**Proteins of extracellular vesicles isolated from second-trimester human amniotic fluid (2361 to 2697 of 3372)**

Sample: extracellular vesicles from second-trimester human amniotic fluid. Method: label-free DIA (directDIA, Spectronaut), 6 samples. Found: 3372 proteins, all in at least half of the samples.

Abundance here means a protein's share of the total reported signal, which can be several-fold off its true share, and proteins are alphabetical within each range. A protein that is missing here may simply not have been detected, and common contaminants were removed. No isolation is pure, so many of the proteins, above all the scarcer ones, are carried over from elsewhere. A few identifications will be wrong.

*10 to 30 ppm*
symbol	annotated in
ATP6V1C1	cytoplasmic vesicle and secretory vesicle
IFT70A	cell projection and cilium
PRDX4	cytoplasm and endoplasmic reticulum
PUDP	
ZNRF2	endosome membrane and lysosome

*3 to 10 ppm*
gene name	annotated in
ABHD17B	cell membrane and recycling endosome membrane
ACAP2	cell membrane and endosome membrane
ADAM17	cell membrane
ADAMTSL4	secreted and extracellular space
ADAP1	nucleus and cytoplasm
ADCY2	membrane and cell membrane
ADH4	cytoplasm
ADI1	cytoplasm and nucleus
AEBP1	secreted and cytoplasm
AGL	cytoplasm
AGO1	cytoplasm and p-body
ALS2	
ANKS1A	cytoplasm and cell projection
APMAP	membrane
APOL1	secreted
ARFGAP3	cytoplasm and Golgi
ARFGEF1	cytoplasm and perinuclear region
ARHGAP39	nucleus
ARHGEF37	
ARHGEF39	cell membrane
ARHGEF5	cytoplasm and nucleus
ARL5A	
ARMC9	
ARRB1	cytoplasm and nucleus
ARRB2	cytoplasm and nucleus
ASPSCR1	endomembrane system and endoplasmic reticulum
ATG3	cytoplasm
ATP6V0A4	apical cell membrane and basolateral cell membrane
ATP6V1C2	
ATP6V1D	membrane and cytoplasmic vesicle
B9D2	cytoplasm and cytoskeleton
BBS7	cell projection and cilium membrane
BHMT	cytoplasm and cytosol
BMP2K	nucleus
BUB3	nucleus and chromosome
C16orf89	secreted
CAMP	secreted and vesicle
CCDC22	endosome and cytoplasm
CCDC50	cytoplasm
CCDC78	
CD44	cell membrane and cell projection
CDCP1	cell membrane and secreted
CEP55	cytoplasm and cytoskeleton
CETP	secreted
CFAP20	nucleus and cytoplasm
CHRD	secreted
CHSY3	Golgi
CILP	secreted and extracellular space
CLN5	lysosome and membrane
CLTA	cytoplasmic vesicle membrane and membrane
COL11A1	secreted and extracellular space
COL5A2	secreted and extracellular space
COL6A2	secreted and extracellular space
COPE	cytoplasm and Golgi
COPG1	cytoplasm and Golgi
COPS5	cytoplasm and cytosol
CORO1A	cytoplasm and cytoskeleton
COX7A2	mitochondrion
CR1	membrane
CTDSP2	nucleus
CTH	cytoplasm
CTSF	lysosome
CUL2	nucleus
DCTN1	cytoplasm and cytoskeleton
DHRS7	endoplasmic reticulum
DKK1	secreted
DLG1	
DNAH5	cytoplasm and cytoskeleton
DNAJB2	cytoplasm and nucleus
DOCK1	cytoplasm and membrane
DPP10	cell membrane
DYNC1I2	cytoplasm and cytoskeleton
E9PJ74	
ECM1	secreted and extracellular space
ECPAS	endoplasmic reticulum and endosome
EFL1	
EIF3F	cytoplasm
EIF3I	cytoplasm
EIF3M	cytoplasm
EIF4B	
EIF4G1	cytoplasm and nucleus
ELOC	nucleus
ENPP4	cell membrane
ENSA	cytoplasm
EPB41L3	cytoplasm and cytoskeleton
ERICH5	
ERO1A	endoplasmic reticulum and Golgi
ERP29	endoplasmic reticulum and melanosome
ESYT1	endoplasmic reticulum and cell membrane
ETFA	mitochondrion
FARSB	cytoplasm
FAT4	membrane
FBXO17	
FBXO7	cytoplasm and nucleus
FCSK	
FHIP1B	
FIS1	mitochondrion and peroxisome
FKBP3	nucleus
FLII	nucleus and cytoplasm
FRYL	
GALNT4	Golgi
GAMT	
GART	
GBP6	cytoplasmic vesicle
GJC1	cell membrane and cell junction
GLB1L	secreted
GLCE	Golgi
GLUD1	mitochondrion and endoplasmic reticulum
GM2A	lysosome
GNPNAT1	Golgi and endosome membrane
GPS1	cytoplasm and nucleus
GSTK1	peroxisome
GTPBP1	cytoplasm
GULP1	cytoplasm
GYS1	
HADHA	mitochondrion
HEPH	basolateral cell membrane
HLA-DRA	cell membrane and endoplasmic reticulum
HLA-DRB1	cell membrane and endoplasmic reticulum
HMGCS1	cytoplasm
HNMT	cytoplasm
HNRNPA3	nucleus
HNRNPD	nucleus and cytoplasm
HNRNPH1	nucleus and nucleoplasm
HNRNPK	cytoplasm and nucleus
HNRNPM	nucleus and nucleolus
HOMER2	cytoplasm and cell membrane
HOOK1	cytoplasm and cytoskeleton
HSD17B1	cytoplasm
HSD17B11	endoplasmic reticulum and lipid droplet
HSPA9	mitochondrion and nucleus
HSPE1	mitochondrion
IFI35	cytoplasm and nucleus
IGF2BP2	nucleus and cytoplasm
IL1RL1	cell membrane and secreted
IL1RN	secreted and cytoplasm
ILF2	nucleus and nucleolus
IPO5	cytoplasm and nucleus
IPO9	cytoplasm and nucleus
IREB2	cytoplasm
IRF6	nucleus and cytoplasm
ITIH3	secreted
ITPKA	cytoplasm and cytoskeleton
KARS1	cytoplasm and cytosol
KEAP1	cytoplasm and nucleus
KIF3B	cytoplasm and cytoskeleton
KIFAP3	
KLK14	secreted and extracellular space
KYAT3	
LARS1	cytoplasm
LCMT1	
LCN15	secreted
LGALS9	cytoplasm and nucleus
LMNA	nucleus and nucleoplasm
LNPEP	cell membrane and secreted
LRBA	cell membrane and endoplasmic reticulum
LRRC40	
LTBP1	secreted and extracellular space
MAGED2	
MAGI1	cell junction and tight junction
MAOB	mitochondrion
MAP2K3	
MAT2B	
MB	cytoplasm and sarcoplasm
ME1	cytoplasm
METTL26	
MICALL2	cell membrane and cell junction
MINDY3	nucleus
MMS19	nucleus and cytoplasm
MON2	early endosome membrane
MPI	cytoplasm
MTOR	lysosome and endoplasmic reticulum
MVD	cytoplasm
MYRF	endoplasmic reticulum and nucleus
NAXD	mitochondrion
NCKIPSD	nucleus
NEU3	cell membrane and membrane
NF1	nucleus and nucleolus
NPC1	late endosome membrane and lysosome
NT5C2	cytoplasm and cytosol
NTMT1	nucleus
NTPCR	
NXN	cytoplasm and cytosol
OCRL	cytoplasmic vesicle and phagosome membrane
OSCP1	basal cell membrane
PARP9	cytoplasm and cytosol
PCSK5	secreted and endomembrane system
PCSK6	secreted and endoplasmic reticulum
PCYOX1	lysosome
PCYT2	
PDCD5	
PDE3A	membrane and cytoplasm
PDLIM2	cytoplasm and nucleus
PDLIM4	cytoplasm and cytoskeleton
PFDN2	nucleus and cytoplasm
PGRMC2	membrane and nucleus
PHACTR2	
PIK3R2	
PIN4	nucleus and nucleolus
PIP5K1B	cytoplasm and cytosol
PITHD1	cytoplasm
PKP1	cell junction and desmosome
PLBD2	lysosome
PLCG2	membrane raft
PLCL2	cytoplasm
PLEKHJ1	
PLXDC2	membrane
PLXNB1	cell membrane and secreted
PPAT	
PPID	cytoplasm and nucleus
PPP1R13L	cytoplasm and nucleus
PPP3R1	cytoplasm and cytosol
PPP5C	nucleus and cytoplasm
PRKCE	cytoplasm and cytoskeleton
PRKDC	nucleus and nucleolus
PRMT1	nucleus and nucleoplasm
PRPSAP1	
PRRC1	Golgi and cytoplasm
PRXL2A	cytoplasm and secreted
PSG1	
PSKH1	Golgi and cytoplasm
PSMA2	cytoplasm and nucleus
PSMB2	cytoplasm and nucleus
PSMD13	
PSMD6	
PSMD8	
PSMF1	cytoplasm and endoplasmic reticulum
PTGR2	cytoplasm
PTK2B	cytoplasm and perinuclear region
QARS1	cytoplasm and cytosol
RAB11FIP4	endosome and cytoplasm
RAB24	cytoplasm and cytosol
RAB4B	cell membrane and early endosome membrane
RAP1GDS1	cytoplasm and cytosol
RAPGEFL1	
RAPH1	cell membrane and cell projection
RASA1	cytoplasm
RBBP4/RBBP7	nucleus and chromosome
RCC2	nucleus and nucleolus
RMC1	lysosome and late endosome membrane
RPL19	cytoplasm
RPL31	cytoplasm
RPN2	endoplasmic reticulum
RPS28	cytoplasm and cytosol
RRAD	cell membrane
RTCA	nucleus and nucleoplasm
SAR1B	endoplasmic reticulum and Golgi
SCAMP1	Golgi and recycling endosome membrane
SCGB3A1	secreted
SCP2	peroxisome and cytoplasm
SCUBE2	secreted and cell surface
SEC13	cytoplasmic vesicle and copii-coated vesicle membrane
SEC14L2	cytoplasm and nucleus
SEC24A	cytoplasmic vesicle and copii-coated vesicle membrane
SELENOP	secreted
SEMA3C	secreted
SERINC3	cell membrane and Golgi
SERPINB7	cytoplasm
SH3TC1	
SHTN1	perikaryon and cell projection
SIGLEC5	membrane
SIRT2	nucleus and cytoplasm
SKIC8	nucleus and cytoplasm
SLC22A4	apical cell membrane and basal cell membrane
SLC26A11	cell membrane and lysosome
SLC27A2	endoplasmic reticulum and peroxisome
SLC29A1	basolateral cell membrane and apical cell membrane
SLC2A9	cell membrane and basolateral cell membrane
SLC43A1	cell membrane and apical cell membrane
SLC47A1	cell membrane and apical cell membrane
SLC6A8	cell membrane and apical cell membrane
SLC9A1	cell membrane and basolateral cell membrane
SMPD3	Golgi and cell membrane
SNX1	endosome membrane and Golgi
SNX8	early endosome membrane
SOWAHC	
SPAG1	cytoplasm and dynein axonemal particle
SRGAP1	
SRPX2	secreted and cytoplasm
SSB	nucleus
SSH3	cytoplasm and cytoskeleton
ST6GALNAC1	Golgi
STAT2	cytoplasm and nucleus
STAT6	cytoplasm and nucleus
STEAP1	endosome membrane and cell membrane
STK39	cytoplasm and nucleus
STMND1	
STT3A	endoplasmic reticulum
SUB1	nucleus
SULT1C2	cytoplasm and lysosome
SURF4	endoplasmic reticulum and Golgi
TBC1D2	cytoplasm and cytoplasmic vesicle
TBC1D24	cell membrane and cytoplasm
TCTN2	membrane and cytoplasm
TENM3	cell membrane and cell projection
THOP1	cytoplasm
TMC6	endoplasmic reticulum and Golgi
TMED9	endoplasmic reticulum and Golgi
TMEM125	membrane
TMEM222	membrane and cell projection
TNS2	cell junction and focal adhesion
TOR2A	endoplasmic reticulum
TPBG	cell membrane
TPRN	cell projection and stereocilium
TRMT112	nucleus and nucleoplasm
TSNAX	cytoplasm and perinuclear region
TSPAN4	cell membrane
TTC39B	
TTC7B	cytoplasm and cytosol
TUB	cytoplasm and nucleus
UBA5	cytoplasm and nucleus
UBASH3B	cytoplasm and nucleus
UBE2Z	cytoplasm and nucleus
UBE3B	postsynaptic density
UCHL3	cytoplasm
UPF1	cytoplasm and p-body
USP47	cytoplasm
USP7	nucleus and cytoplasm
VAC14	endosome membrane and microsome membrane
VCPIP1	nucleus and cytoplasm
VIPAS39	cytoplasm and cytoplasmic vesicle
VPS16	late endosome membrane and lysosome
VPS35L	membrane and endosome
VPS50	recycling endosome and membrane
VPS51	Golgi and recycling endosome
VSNL1	
WASHC4	early endosome
WDR20	cytoplasm and nucleus
WDR45B	preautophagosomal structure and lysosome
XRN1	cytoplasm
XYLB	
ZG16	secreted and extracellular space